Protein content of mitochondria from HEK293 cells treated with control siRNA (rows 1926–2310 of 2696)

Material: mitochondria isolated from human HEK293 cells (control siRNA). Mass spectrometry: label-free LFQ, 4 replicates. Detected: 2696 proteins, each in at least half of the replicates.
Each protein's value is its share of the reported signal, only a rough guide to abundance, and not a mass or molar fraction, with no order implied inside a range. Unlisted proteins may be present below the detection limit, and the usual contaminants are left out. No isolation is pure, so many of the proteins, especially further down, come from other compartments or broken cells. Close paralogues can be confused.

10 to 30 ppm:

| gene | description | annotated in |
| --- | --- | --- |
| ABCB1 | ATP-dependent translocase ABCB1 | cell membrane and apical cell membrane |
| ABCB6 | ATP-binding cassette sub-family B member 6 | cell membrane and mitochondrion |
| ABHD12 | Lysophosphatidylserine lipase ABHD12 | endoplasmic reticulum |
| ACAD10 | Acyl-CoA dehydrogenase family member 10 |  |
| AHSA1 | Activator of 90 kDa heat shock protein ATPase homolog 1 | cytoplasm and cytosol |
| ALDH1L2 | Mitochondrial 10-formyltetrahydrofolate dehydrogenase | mitochondrion |
| ALG6 | Dolichyl pyrophosphate Man9GlcNAc2 alpha-1,3-glucosyltransferase | endoplasmic reticulum |
| ALKBH7 | Alpha-ketoglutarate-dependent dioxygenase alkB homolog 7, mitochondrial | mitochondrion |
| AMOT | Angiomotin | cell junction and tight junction |
| ANK3 | Ankyrin-3 | cytoplasm and cytoskeleton |
| APLP2 | Amyloid beta precursor like protein 2 | cell membrane and nucleus |
| ARFGAP1 | ADP-ribosylation factor GTPase-activating protein 1 | cytoplasm and Golgi |
| ARFIP2 | Arfaptin-2 | Golgi |
| ARL2 | ADP-ribosylation factor-like protein 2 | mitochondrion and cytoplasm |
| ARMCX2 | Armadillo repeat-containing X-linked protein 2 | mitochondrion |
| ARPC4 | Actin-related protein 2/3 complex subunit 4 | cytoplasm and cytoskeleton |
| ASS1 | Argininosuccinate synthase | cytoplasm and cytosol |
| ATP11C | Phospholipid-transporting ATPase IG | cell membrane and endoplasmic reticulum |
| ATP2C1 | Calcium-transporting ATPase type 2C member 1 | Golgi |
| B3GALT6 | Beta-1,3-galactosyltransferase 6 | Golgi |
| B3GAT3 | Galactosylgalactosylxylosylprotein 3-beta-glucuronosyltransferase 3 | Golgi |
| BCLAF1 | Bcl-2-associated transcription factor 1 | cytoplasm and nucleus |
| BLVRA | Biliverdin reductase A | cytoplasm and cytosol |
| BLVRB | Flavin reductase (NADPH) | cytoplasm |
| BNIP1 | Vesicle transport protein SEC20 | endoplasmic reticulum and mitochondrion |
| BORCS6 | BLOC-1-related complex subunit 6 | lysosome |
| BRK1 | Protein BRICK1 | cytoplasm and cytoskeleton |
| BTF3L4 | Transcription factor BTF3 homolog 4 |  |
| C3orf33 | Protein C3orf33 | membrane and secreted |
| CAPNS1 | Calpain small subunit 1 | cytoplasm and cell membrane |
| CCDC90B | Coiled-coil domain-containing protein 90B, mitochondrial | mitochondrion |
| CD2AP | CD2-associated protein | cytoplasm and cytoskeleton |
| CD44 | CD44 antigen | cell membrane and cell projection |
| CD99L2 | CD99 antigen-like protein 2 | cell membrane and cell junction |
| CDC5L | Cell division cycle 5-like protein | nucleus and cytoplasm |
| CDIPT | CDP-diacylglycerol--inositol 3-phosphatidyltransferase | endoplasmic reticulum and cell membrane |
| CEPT1 | Choline/ethanolaminephosphotransferase 1 | endoplasmic reticulum and nucleus |
| CFL2 | Cofilin-2 | nucleus and cytoplasm |
| CHCHD7 | Coiled-coil-helix-coiled-coil-helix domain-containing protein 7 | mitochondrion |
| CHMP4B | Charged multivesicular body protein 4b | cytoplasm and cytosol |
| CKS1B | Cyclin-dependent kinases regulatory subunit 1 |  |
| CLN3 | Battenin | lysosome and late endosome |
| CLN5 | Bis(monoacylglycero)phosphate synthase CLN5 | lysosome and membrane |
| CLUH | Clustered mitochondria protein homolog | cytoplasm and cytoplasmic granule |
| CMC4 | Cx9C motif-containing protein 4 | mitochondrion |
| CNNM3 | Metal transporter CNNM3 | cell membrane |
| CNPY3 | Protein canopy homolog 3 | endoplasmic reticulum |
| COL4A1/COL4A5 | Collagen alpha-1(IV) chain | secreted and extracellular space |
| COPA | Coatomer subunit alpha | cytoplasm and Golgi |
| COX16 | Cytochrome c oxidase assembly protein COX16 homolog, mitochondrial | mitochondrion |
| CSNK2A2 | Casein kinase II subunit alpha' | nucleus and cytoplasm |
| CSTF2/CSTF2T | Cleavage stimulation factor subunit 2 | nucleus |
| CTNNAL1 | Alpha-catulin | cytoplasm and cytoskeleton |
| CUX1 | Homeobox protein cut-like 1 | nucleus |
| DENR | Density-regulated protein | cytoplasm |
| DNAJB12 | DnaJ homolog subfamily B member 12 | endoplasmic reticulum and nucleus |
| DNAJC7 | DnaJ homolog subfamily C member 7 | cytoplasm and nucleus |
| DST | Dystonin | cytoplasm and cytoskeleton |
| DTNA | Dystrobrevin alpha | cytoplasm and synapse |
| DVL2 | Segment polarity protein dishevelled homolog DVL-2 | cell membrane and cytoplasm |
| DYNC1LI2 | Cytoplasmic dynein 1 light intermediate chain 2 | cytoplasm and cytoskeleton |
| EGFR | Epidermal growth factor receptor | cell membrane and endoplasmic reticulum |
| EIF4A3 | Eukaryotic initiation factor 4A-III | nucleus and cytoplasm |
| EIF4B | Eukaryotic translation initiation factor 4B |  |
| EIF4G2 | Eukaryotic translation initiation factor 4 gamma 2 |  |
| EIF5B | Eukaryotic translation initiation factor 5B | cytoplasm |
| ELOB | Elongin-B | nucleus |
| EMB | Embigin | cell membrane and synapse |
| ENDOD1 | Endonuclease domain-containing 1 protein | secreted |
| EPN1 | Epsin-1 | cytoplasm and cell membrane |
| ERGIC1 | Endoplasmic reticulum-Golgi intermediate compartment protein 1 | endoplasmic reticulum and Golgi |
| ERO1B | ERO1-like protein beta | endoplasmic reticulum |
| EXOC2 | Exocyst complex component 2 | midbody and midbody ring |
| EXOC7 | Exocyst complex component 7 | cytoplasm and cytosol |
| FAM185A | Protein FAM185A |  |
| FAM20B | Glycosaminoglycan xylosylkinase | Golgi |
| FAS | Tumor necrosis factor receptor superfamily member 6 | cell membrane and membrane raft |
| FLVCR1 | Choline/ethanolamine transporter FLVCR1 | cell membrane and mitochondrion |
| FPGS | Folylpolyglutamate synthase, mitochondrial | mitochondrion and cytoplasm |
| FXR2 | RNA-binding protein FXR2 | cytoplasm and cytoplasmic ribonucleoprotein granule |
| G6PD | Glucose-6-phosphate 1-dehydrogenase | cytoplasm and cytosol |
| GLB1L2 | Beta-galactosidase-1-like protein 2 | secreted |
| GLMP | Glycosylated lysosomal membrane protein | lysosome |
| GLRX2 | Glutaredoxin-2, mitochondrial | mitochondrion and nucleus |
| GLS2 | Glutaminase liver isoform, mitochondrial | mitochondrion |
| GMPS | GMP synthase [glutamine-hydrolyzing] | cytoplasm and cytosol |
| GNB4 | Guanine nucleotide-binding protein subunit beta-4 |  |
| GOLGA3 | Golgin subfamily A member 3 | cytoplasm and Golgi |
| GOLGA7 | Golgin subfamily A member 7 | Golgi |
| GOT1 | Aspartate aminotransferase, cytoplasmic | cytoplasm |
| GPD1L | Glycerol-3-phosphate dehydrogenase 1-like protein | cytoplasm |
| GRK6 | G protein-coupled receptor kinase 6 | membrane |
| GYS1 | Glycogen [starch] synthase, muscle |  |
| HIGD1A | HIG1 domain family member 1A, mitochondrial | mitochondrion |
| HIP1 | Huntingtin-interacting protein 1 | cytoplasm and nucleus |
| HSPA4L | Heat shock 70 kDa protein 4L | cytoplasm and nucleus |
| HUWE1 | E3 ubiquitin-protein ligase HUWE1 | cytoplasm and nucleus |
| IFI30 | Gamma-interferon-inducible lysosomal thiol reductase | secreted and lysosome |
| IGF2BP3 | Insulin-like growth factor 2 mRNA-binding protein 3 | nucleus and cytoplasm |
| ILK | Scaffold protein ILK | cell junction and focal adhesion |
| IPO4 | Importin-4 | cytoplasm and nucleus |
| IQGAP3 | Ras GTPase-activating-like protein IQGAP3 |  |
| ITGA5 | Integrin alpha-5 | cell membrane and cell junction |
| ITGA6 | Integrin alpha-6 | cell membrane |
| ITGAV | Integrin alpha-V | cell membrane and cell junction |
| JAGN1 | Protein jagunal homolog 1 | endoplasmic reticulum |
| JAK1 | Tyrosine-protein kinase JAK1 | endomembrane system |
| JPH1 | Junctophilin-1 | cell membrane and endoplasmic reticulum |
| KIDINS220 | Kinase D-interacting substrate of 220 kDa | membrane and late endosome |
| KLC2 | Kinesin light chain 2 | cytoplasm and cytoskeleton |
| LAMTOR2 | Ragulator complex protein LAMTOR2 | late endosome membrane and lysosome |
| LAMTOR3 | Ragulator complex protein LAMTOR3 | late endosome membrane |
| LANCL1 | Glutathione S-transferase LANCL1 | cytoplasm and cell membrane |
| LONP2 | Lon protease homolog 2, peroxisomal | peroxisome |
| LSG1 | Large subunit GTPase 1 homolog | cytoplasm and endoplasmic reticulum |
| LYN | Tyrosine-protein kinase Lyn | cell membrane and nucleus |
| MAGT1 | Dolichyl-diphosphooligosaccharide--protein glycosyltransferase subunit MAGT1 | cell membrane and endoplasmic reticulum |
| MAN2A1 | Alpha-mannosidase 2 | Golgi |
| MCM5 | DNA replication licensing factor MCM5 | nucleus and chromosome |
| MDC1 | Mediator of DNA damage checkpoint protein 1 | nucleus and chromosome |
| MET | Hepatocyte growth factor receptor | membrane and secreted |
| METAP1D | Methionine aminopeptidase 1D, mitochondrial | mitochondrion |
| METTL8 | tRNA N(3)-cytidine methyltransferase METTL8, mitochondrial | mitochondrion |
| MGARP | Protein MGARP | mitochondrion |
| MIEF1 | Mitochondrial dynamics protein MIEF1 | mitochondrion |
| MIGA1 | Mitoguardin 1 | mitochondrion |
| MTG2 | Mitochondrial ribosome-associated GTPase 2 | mitochondrion |
| MTPN | Myotrophin | cytoplasm and nucleus |
| MTRES1 | Mitochondrial transcription rescue factor 1 | mitochondrion |
| MYG1 | MYG1 exonuclease | nucleus and nucleoplasm |
| MYH14 | Myosin-14 |  |
| MYL1/MYL3 | Myosin light chain 1/3, skeletal muscle isoform |  |
| NAA15 | N-alpha-acetyltransferase 15, NatA auxiliary subunit | cytoplasm and nucleus |
| NCAPD2 | Condensin complex subunit 1 | nucleus and cytoplasm |
| NDFIP1 | NEDD4 family-interacting protein 1 | endosome membrane and Golgi |
| NEU1 | Sialidase-1 | lysosome and cell membrane |
| NF2 | Merlin | cell projection and filopodium membrane |
| NHERF1 | Na(+)/H(+) exchange regulatory cofactor NHE-RF1 | cytoplasm and apical cell membrane |
| NIT1 | Deaminated glutathione amidase | mitochondrion and cytoplasm |
| NME6 | Nucleoside diphosphate kinase 6 |  |
| NMT1 | Glycylpeptide N-tetradecanoyltransferase 1 | cytoplasm and cytosol |
| NOCT | Nocturnin | cytoplasm and nucleus |
| NOP58 | Nucleolar protein 58 | nucleus and nucleolus |
| NRCAM | Neuronal cell adhesion molecule | cell membrane and cell projection |
| NUDT8 | Mitochondrial coenzyme A diphosphatase NUDT8 | mitochondrion |
| NUP160 | Nuclear pore complex protein Nup160 | nucleus and nuclear pore complex |
| NUP43 | Nucleoporin Nup43 | chromosome and centromere |
| OSBPL9 | Oxysterol-binding protein-related protein 9 | late endosome membrane and Golgi |
| OTUB1 | Ubiquitin thioesterase OTUB1 | cytoplasm |
| P3H3 | Prolyl 3-hydroxylase 3 | endoplasmic reticulum |
| PAK4 | Serine/threonine-protein kinase PAK 4 | cytoplasm |
| PCDH7 | Protocadherin-7 | cell membrane |
| PDCD10 | Programmed cell death protein 10 | cytoplasm and Golgi |
| PDZD8 | PDZ domain-containing protein 8 | endoplasmic reticulum |
| PFDN2 | Prefoldin subunit 2 | nucleus and cytoplasm |
| PFKM | ATP-dependent 6-phosphofructokinase, muscle type | cytoplasm |
| PGS1 | CDP-diacylglycerol--glycerol-3-phosphate 3-phosphatidyltransferase, mitochondrial | mitochondrion |
| PIP5K1A | Phosphatidylinositol 4-phosphate 5-kinase type-1 alpha | cell membrane and cytoplasm |
| PKP4 | Plakophilin-4 | cell junction and desmosome |
| PLCB3 | 1-phosphatidylinositol 4,5-bisphosphate phosphodiesterase beta-3 | cytoplasm and membrane |
| PNPLA8 | Calcium-independent phospholipase A2-gamma | endoplasmic reticulum and mitochondrion |
| PRKACA | cAMP-dependent protein kinase catalytic subunit alpha | cytoplasm and cell membrane |
| PRMT1 | Protein arginine N-methyltransferase 1 | nucleus and nucleoplasm |
| PRNP | Major prion protein | cell membrane and Golgi |
| PRPSAP2 | Phosphoribosyl pyrophosphate synthase-associated protein 2 |  |
| PSEN1 | Presenilin-1 | endoplasmic reticulum and Golgi |
| PSMA2 | Proteasome subunit alpha type-2 | cytoplasm and nucleus |
| PSMC3 | 26S proteasome regulatory subunit 6A | cytoplasm and nucleus |
| PSMC6 | 26S proteasome regulatory subunit 10B | cytoplasm and nucleus |
| PSMD2 | 26S proteasome non-ATPase regulatory subunit 2 |  |
| PSMD6 | 26S proteasome non-ATPase regulatory subunit 6 |  |
| PSMF1 | Proteasome inhibitor PI31 subunit | cytoplasm and endoplasmic reticulum |
| PTTG1IP | Pituitary tumor-transforming gene 1 protein-interacting protein | membrane and cytoplasm |
| PXMP2 | Peroxisomal membrane protein 2 | peroxisome |
| RAB12 | Ras-related protein Rab-12 | recycling endosome membrane and lysosome |
| RAB23 | Ras-related protein Rab-23 | cell membrane and cytoplasm |
| RAB34 | Ras-related protein Rab-34 | cytoplasm and Golgi |
| RETSAT | All-trans-retinol 13,14-reductase | endoplasmic reticulum |
| RHOB | Rho-related GTP-binding protein RhoB | late endosome membrane and cell membrane |
| RMDN2 | Regulator of microtubule dynamics protein 2 | membrane and cytoplasm |
| RNH1 | Ribonuclease inhibitor | cytoplasm and nucleus |
| ROCK1 | Rho-associated protein kinase 1 | cytoplasm and cytoskeleton |
| RPA2 | Replication protein A 32 kDa subunit | nucleus and pml body |
| RPL30 | Large ribosomal subunit protein eL30 | cytoplasm |
| RPL38 | Large ribosomal subunit protein eL38 | cytoplasm |
| RSAD1 | Radical S-adenosyl methionine domain-containing protein 1, mitochondrial | mitochondrion |
| RSU1 | Ras suppressor protein 1 |  |
| SAR1A | Small COPII coat GTPase SAR1A | endoplasmic reticulum and Golgi |
| SDC1 | Syndecan-1 | membrane and secreted |
| SDHAF1 | Succinate dehydrogenase assembly factor 1, mitochondrial | mitochondrion |
| SEC62 | Translocation protein SEC62 | endoplasmic reticulum |
| SEL1L | Protein sel-1 homolog 1 | endoplasmic reticulum |
| SELENOO | Protein adenylyltransferase SelO, mitochondrial | mitochondrion |
| SF3B1 | Splicing factor 3B subunit 1 | nucleus |
| SF3B2 | Splicing factor 3B subunit 2 | nucleus |
| SFT2D3 | Vesicle transport protein SFT2C | membrane |
| SGPL1 | Sphingosine-1-phosphate lyase 1 | endoplasmic reticulum |
| SHC1 | SHC-transforming protein 1 | cytoplasm and cell junction |
| SHOC2 | Leucine-rich repeat protein SHOC-2 | cytoplasm and nucleus |
| SLC1A3 | Excitatory amino acid transporter 1 | cell membrane |
| SLC25A17 | Peroxisomal membrane protein PMP34 | cytoplasm and peroxisome |
| SLC25A25 | Mitochondrial adenyl nucleotide antiporter SLC25A25 | mitochondrion |
| SLC38A1 | Sodium-coupled neutral amino acid symporter 1 | cell membrane |
| SLMAP | Sarcolemmal membrane-associated protein | cell membrane and sarcolemma |
| SMC4 | Structural maintenance of chromosomes protein 4 | nucleus and cytoplasm |
| SORBS3 | Vinexin | cell junction and cytoplasm |
| SPCS1 | Signal peptidase complex subunit 1 | endoplasmic reticulum |
| SPPL2A | Signal peptide peptidase-like 2A | late endosome membrane and lysosome |
| SPTLC1 | Serine palmitoyltransferase 1 | endoplasmic reticulum |
| SPTLC2 | Serine palmitoyltransferase 2 | endoplasmic reticulum |
| SQSTM1 | Sequestosome-1 | cytoplasmic vesicle and autophagosome |
| SRPK1 | SRSF protein kinase 1 | cytoplasm and nucleus |
| SSB | Lupus La protein | nucleus |
| STAU1 | Double-stranded RNA-binding protein Staufen homolog 1 | cytoplasm and rough endoplasmic reticulum |
| STX18 | Syntaxin-18 | endoplasmic reticulum and Golgi |
| STX5 | Syntaxin-5 | endoplasmic reticulum and Golgi |
| STXBP1 | Syntaxin-binding protein 1 | cytoplasm and cytosol |
| STXBP2 | Syntaxin-binding protein 2 |  |
| SUMO1 | Small ubiquitin-related modifier 1 | nucleus and cytoplasm |
| SYAP1 | Synapse-associated protein 1 | cytoplasm and perinuclear region |
| TAP1 | Antigen peptide transporter 1 | endoplasmic reticulum |
| TARDBP | TAR DNA-binding protein 43 | nucleus and cytoplasm |
| TBCE | Tubulin-specific chaperone E | cytoplasm and cytoskeleton |
| TES | Testin | cytoplasm and cell junction |
| THG1L | Probable tRNA(His) guanylyltransferase | cytoplasm and mitochondrion |
| TMED4 | Transmembrane emp24 domain-containing protein 4 | endoplasmic reticulum |
| TMEM106B | Transmembrane protein 106B | late endosome membrane and lysosome |
| TMEM115 | Transmembrane protein 115 | Golgi |
| TMEM209 | Transmembrane protein 209 | membrane and nucleus |
| TMEM259 | Membralin | endoplasmic reticulum |
| TMUB1 | Transmembrane and ubiquitin-like domain-containing protein 1 | membrane and postsynaptic cell membrane |
| TMX2 | Thioredoxin-related transmembrane protein 2 | endoplasmic reticulum and mitochondrion |
| TOMM34 | Mitochondrial import receptor subunit TOM34 | cytoplasm and mitochondrion |
| TPP2 | Tripeptidyl-peptidase 2 | cytoplasm and nucleus |
| TRIM25 | E3 ubiquitin/ISG15 ligase TRIM25 | cytoplasm and stress granule |
| TUBB6 | Tubulin beta-6 chain | cytoplasm and cytoskeleton |
| TXLNA | Alpha-taxilin |  |
| UACA | Uveal autoantigen with coiled-coil domains and ankyrin repeats | nucleus and cytoplasm |
| UBE2K | Ubiquitin-conjugating enzyme E2 K | cytoplasm |
| UBQLN1 | Ubiquilin-1 | cytoplasm and nucleus |
| USP33 | Ubiquitin carboxyl-terminal hydrolase 33 | cytoplasm and perinuclear region |
| USP9X | Ubiquitin carboxyl-terminal hydrolase 9X | cytoplasm and cytosol |
| VAMP8 | Vesicle-associated membrane protein 8 | lysosome and early endosome membrane |
| VBP1 | Prefoldin subunit 3 | cytoplasm and nucleus |
| VKORC1L1 | Vitamin K epoxide reductase complex subunit 1-like protein 1 | endoplasmic reticulum |
| VPS26A | Vacuolar protein sorting-associated protein 26A | cytoplasm and endosome membrane |
| VPS28 | Vacuolar protein sorting-associated protein 28 homolog | cell membrane and late endosome membrane |
| VPS33B | Vacuolar protein sorting-associated protein 33B | late endosome membrane and lysosome |
| VPS45 | Vacuolar protein sorting-associated protein 45 | Golgi and endosome membrane |
| WARS1 | Tryptophan--tRNA ligase, cytoplasmic | cytoplasm |
| WASF2 | Actin-binding protein WASF2 | cytoplasm and cytoskeleton |
| WDR6 | tRNA (34-2'-O)-methyltransferase regulator WDR6 | cytoplasm |
| WDR77 | Methylosome protein WDR77 | nucleus and cytoplasm |
| YIPF3 | Protein YIPF3 | cell membrane and cytoplasm |
| YKT6 | Synaptobrevin homolog YKT6 | cytoplasm and cytosol |
| YTHDF2 | YTH domain-containing family protein 2 | cytoplasm and cytosol |

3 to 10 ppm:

| gene | protein | annotated in |
| --- | --- | --- |
| ABCB8 | Mitochondrial potassium channel ATP-binding subunit | mitochondrion |
| ABI2 | Abl interactor 2 | cytoplasm and nucleus |
| ACTL6A | Actin-like protein 6A | nucleus |
| ADAMTS1 | A disintegrin and metalloproteinase with thrombospondin motifs 1 | secreted and extracellular space |
| ANP32E | Acidic leucine-rich nuclear phosphoprotein 32 family member E | cytoplasm and nucleus |
| APEH | Acylamino-acid-releasing enzyme | cytoplasm |
| API5 | Apoptosis inhibitor 5 | nucleus and cytoplasm |
| ARF4 | ADP-ribosylation factor 4 | Golgi and membrane |
| ARL3 | ADP-ribosylation factor-like protein 3 | Golgi and cytoplasm |
| ARPC1A | Actin-related protein 2/3 complex subunit 1A | cytoplasm and cytoskeleton |
| ARPC1B | Actin-related protein 2/3 complex subunit 1B | cytoplasm and cytoskeleton |
| ATRN | Attractin | cell membrane and secreted |
| BAG6 | Large proline-rich protein BAG6 | cytoplasm and cytosol |
| BCL2L1 | Bcl-2-like protein 1 | mitochondrion and cytoplasmic vesicle |
| BLOC1S1 | Biogenesis of lysosome-related organelles complex 1 subunit 1 | mitochondrion and cytoplasm |
| BTF3 | Transcription factor BTF3 | cytoplasm and nucleus |
| C15orf61 | Uncharacterized protein C15orf61 | secreted |
| CACNA2D1 | Voltage-dependent calcium channel subunit alpha-2/delta-1 | membrane and cell membrane |
| CAMK2D | Calcium/calmodulin-dependent protein kinase type II subunit delta | cell membrane and sarcolemma |
| CARMIL1 | F-actin-uncapping protein LRRC16A | cytoplasm and cytoskeleton |
| CDC37 | Hsp90 co-chaperone Cdc37 | cytoplasm |
| CENPF | Centromere protein F | cytoplasm and perinuclear region |
| CLASP1 | CLIP-associating protein 1 | cytoplasm and cytoskeleton |
| CNNM4 | Metal transporter CNNM4 | cell membrane |
| COL18A1 | Collagen alpha-1(XVIII) chain | secreted and extracellular space |
| COL6A1 | Collagen alpha-1(VI) chain | secreted and extracellular space |
| COPE | Coatomer subunit epsilon | cytoplasm and Golgi |
| COPS2 | COP9 signalosome complex subunit 2 | cytoplasm and nucleus |
| COX18 | Cytochrome c oxidase assembly protein COX18, mitochondrial | mitochondrion |
| DAZAP1 | DAZ-associated protein 1 | cytoplasm and nucleus |
| DIP2B | Disco-interacting protein 2 homolog B | cell projection and dendrite |
| ECPAS | Proteasome adapter and scaffold protein ECM29 | endoplasmic reticulum and endosome |
| EDF1 | Endothelial differentiation-related factor 1 | cytoplasm and nucleus |
| ELAVL1 | ELAV-like protein 1 | cytoplasm and nucleus |
| ENPEP | Glutamyl aminopeptidase | cell membrane |
| ENSA | Alpha-endosulfine | cytoplasm |
| EPB41L5 | Band 4.1-like protein 5 | cytoplasm and cell junction |
| EWSR1 | RNA-binding protein EWS | nucleus and cytoplasm |
| EXOC6 | Exocyst complex component 6 | cytoplasm and perinuclear region |
| FHIT | Bis(5'-adenosyl)-triphosphatase | cytoplasm and mitochondrion |
| G3BP2 | Ras GTPase-activating protein-binding protein 2 | cytoplasm and stress granule |
| GABARAPL2 | Gamma-aminobutyric acid receptor-associated protein-like 2 | cytoplasmic vesicle and autophagosome |
| GEMIN5 | Gem-associated protein 5 | nucleus and nucleoplasm |
| GIPC1 | PDZ domain-containing protein GIPC1 | cytoplasm and membrane |
| GNAI1 | Guanine nucleotide-binding protein G(i) subunit alpha-1 | nucleus and cytoplasm |
| GTF2F2 | General transcription factor IIF subunit 2 | nucleus |
| HS6ST2 | Heparan-sulfate 6-O-sulfotransferase 2 | membrane |
| IGF1R | Insulin-like growth factor 1 receptor | cell membrane |
| ISOC1 | Isochorismatase domain-containing protein 1 |  |
| KLC1 | Kinesin light chain 1 | cell projection and growth cone |
| LAMA5 | Laminin subunit alpha-5 | secreted and extracellular space |
| LEMD3 | Inner nuclear membrane protein Man1 | nucleus |
| LPCAT3 | Lysophospholipid acyltransferase 5 | endoplasmic reticulum |
| MCAM | Cell surface glycoprotein MUC18 | membrane |
| MCL1 | Induced myeloid leukemia cell differentiation protein Mcl-1 | membrane and cytoplasm |
| METAP2 | Methionine aminopeptidase 2 | cytoplasm |
| MGAT2 | Alpha-1,6-mannosyl-glycoprotein 2-beta-N-acetylglucosaminyltransferase | Golgi |
| MPDU1 | Mannose-P-dolichol utilization defect 1 protein | membrane |
| MPI | Mannose-6-phosphate isomerase | cytoplasm |
| MSI2 | RNA-binding protein Musashi homolog 2 | cytoplasm |
| MTERF2 | Transcription termination factor 2, mitochondrial | mitochondrion |
| MYBBP1A | Myb-binding protein 1A | cytoplasm and nucleus |
| NAGA | Alpha-N-acetylgalactosaminidase | lysosome |
| NASP | Nuclear autoantigenic sperm protein | cytoplasm and nucleus |
| NT5C | 5'(3')-deoxyribonucleotidase, cytosolic type | cytoplasm |
| NUMB | Protein numb homolog | cell membrane and endosome membrane |
| PALM | Paralemmin-1 | cell membrane and cell projection |
| PARVA | Alpha-parvin | cell junction and focal adhesion |
| PCBD2 | Pterin-4-alpha-carbinolamine dehydratase 2 |  |
| PDIA5 | Protein disulfide-isomerase A5 | endoplasmic reticulum |
| PET100 | Protein PET100 homolog, mitochondrial | membrane and mitochondrion |
| PEX6 | Peroxisomal ATPase PEX6 | cytoplasm and cytosol |
| PIGT | GPI-anchor transamidase component PIGT | endoplasmic reticulum |
| PIP4K2B | Phosphatidylinositol 5-phosphate 4-kinase type-2 beta | endoplasmic reticulum and cell membrane |
| PLEKHA7 | Pleckstrin homology domain-containing family A member 7 | cell junction and adherens junction |
| PLXNA1 | Plexin-A1 | cell membrane |
| PPFIBP1 | Liprin-beta-1 | cytoplasm and cell cortex |
| PREP | Prolyl endopeptidase | cytoplasm |
| PRKAR2B | cAMP-dependent protein kinase type II-beta regulatory subunit | cytoplasm and cell membrane |
| PRKCI | Protein kinase C iota type | cytoplasm and membrane |
| PRMT5 | Protein arginine N-methyltransferase 5 | cytoplasm and nucleus |
| PRXL2A | Peroxiredoxin-like 2A | cytoplasm and secreted |
| PSMB1 | Proteasome subunit beta type-1 | cytoplasm and nucleus |
| PSMB5 | Proteasome subunit beta type-5 | cytoplasm and nucleus |
| PSMC5 | 26S proteasome regulatory subunit 8 | cytoplasm and nucleus |
| PSMD1 | 26S proteasome non-ATPase regulatory subunit 1 |  |
| PSME1 | Proteasome activator complex subunit 1 |  |
| PSPC1 | Paraspeckle component 1 | nucleus and nucleolus |
| PTPRS | Receptor-type tyrosine-protein phosphatase S | cell membrane and cell projection |
| REEP4 | Receptor expression-enhancing protein 4 | endoplasmic reticulum |
| RFC3 | Replication factor C subunit 3 | nucleus |
| RPA3 | Replication protein A 14 kDa subunit | nucleus |
| S100A11 | Protein S100-A11 | cytoplasm and nucleus |
| SEC61G | Protein transport protein Sec61 subunit gamma | endoplasmic reticulum |
| SERINC1 | Serine incorporator 1 | endoplasmic reticulum |
| SKIC2 | Superkiller complex protein 2 | nucleus and cytoplasm |
| SLC12A9 | Solute carrier family 12 member 9 | cell membrane and lysosome |
| SLC25A33 | Solute carrier family 25 member 33 | mitochondrion |
| SLC39A10 | Zinc transporter ZIP10 | cell membrane and apical cell membrane |
| SLC44A1 | Choline transporter-like protein 1 | cell membrane and mitochondrion |
| SLC7A2 | Cationic amino acid transporter 2 | cell membrane |
| SMPD4 | Sphingomyelin phosphodiesterase 4 | endoplasmic reticulum and Golgi |
| SMPDL3B | Acid sphingomyelinase-like phosphodiesterase 3b | secreted and cell membrane |
| SNRPF | Small nuclear ribonucleoprotein F | cytoplasm and cytosol |
| SORT1 | Sortilin | Golgi and endosome membrane |
| SRGAP2 | SLIT-ROBO Rho GTPase-activating protein 2 | cell membrane and cell projection |
| SRM | Spermidine synthase |  |
| SRSF1 | Serine/arginine-rich splicing factor 1 | cytoplasm and nucleus |
| STRN4 | Striatin-4 | cytoplasm |
| SVIP | Small VCP/p97-interacting protein | membrane and smooth endoplasmic reticulum membrane |
| TATDN1 | Deoxyribonuclease TATDN1 | nucleus |
| TBCB | Tubulin-folding cofactor B | cytoplasm and cytoskeleton |
| TEX264 | Testis-expressed protein 264 | endoplasmic reticulum and cytoplasmic vesicle |
| THOC3 | THO complex subunit 3 | nucleus |
| TIPRL | TIP41-like protein | cytoplasm |
| TJP2 | Tight junction protein 2 | cell junction and adherens junction |
| TM9SF1 | Transmembrane 9 superfamily member 1 | lysosome and cytoplasmic vesicle |
| TMEM186 | Transmembrane protein 186 | mitochondrion |
| TNIK | TRAF2 and NCK-interacting protein kinase | nucleus and cytoplasm |
| TOP1MT | DNA topoisomerase I, mitochondrial | mitochondrion |
| TSG101 | Tumor susceptibility gene 101 protein | cytoplasm and early endosome membrane |
| TTLL12 | Tubulin--tyrosine ligase-like protein 12 | cytoplasm and midbody |
| TXNRD1 | Thioredoxin reductase 1, cytoplasmic | cytoplasm and nucleus |
| UBA2 | SUMO-activating enzyme subunit 2 | cytoplasm and nucleus |
| UBXN1 | UBX domain-containing protein 1 | cytoplasm |
| ULBP3 | UL16-binding protein 3 | cell membrane |
| USP7 | Ubiquitin carboxyl-terminal hydrolase 7 | nucleus and cytoplasm |
| VPS4A | Vacuolar protein sorting-associated protein 4A | late endosome membrane and midbody |
| XRCC1 | DNA repair protein XRCC1 | nucleus and chromosome |